== Vibrio cholerae mukB, Chromosome partition protein MukB ==

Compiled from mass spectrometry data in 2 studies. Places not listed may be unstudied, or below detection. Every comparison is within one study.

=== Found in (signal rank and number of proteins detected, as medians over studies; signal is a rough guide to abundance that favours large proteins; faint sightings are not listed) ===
  cultured cells | #240 of 2200 (1 study)

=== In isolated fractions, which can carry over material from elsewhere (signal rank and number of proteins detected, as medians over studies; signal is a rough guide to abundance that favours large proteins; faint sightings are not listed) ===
  cultured cells, membranes | #430 of 1700 (1 study)

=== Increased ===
  luxO and hapR double knockout vs luxO knockout, in Vibrio cholerae cells: 1.5x (n=4)

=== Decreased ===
  rpoN knockout vs wild type, in Vibrio cholerae cells: 1.3x (n=4)
  luxO knockout vs wild type, in Vibrio cholerae cells: 1.5x (n=4)